Title: Plasma lysophospholipids in male C57BL/6J mice fed a 60% fat diet versus a normal diet

Male C57BL/6J mice received either a 60 kcal% fat diet or a standard purified diet (AIN-76A) for six weeks, with daily oral saline. Plasma was extracted with methanol and its lysophospholipids were measured by reversed-phase UPLC-QTOF mass spectrometry. The two diets differ in fat source and overall composition as well as in fat content.

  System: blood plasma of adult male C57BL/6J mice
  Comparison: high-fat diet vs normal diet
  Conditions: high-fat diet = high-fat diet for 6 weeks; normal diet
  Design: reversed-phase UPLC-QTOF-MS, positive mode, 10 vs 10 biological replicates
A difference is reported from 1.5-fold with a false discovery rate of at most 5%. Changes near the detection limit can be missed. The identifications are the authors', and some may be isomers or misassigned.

Of 12 compounds compared, none was higher and 2 lower in “high-fat diet” than in “normal diet”.

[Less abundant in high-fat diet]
LPE 18:0: 1.7x, 10/10 agree; LPC 18:3: 1.7x, 10/10 agree.

Lysophospholipids that fall on the high-fat diet include those carrying stearic acid (LPE 18:0) and linolenic acid (LPC 18:3). The plasma level of a lipid with a given fatty acid partly reflects how much of that fatty acid is in the diet. The drop is at least as large in mice given either plant mixture, and about half as large in mice given orlistat.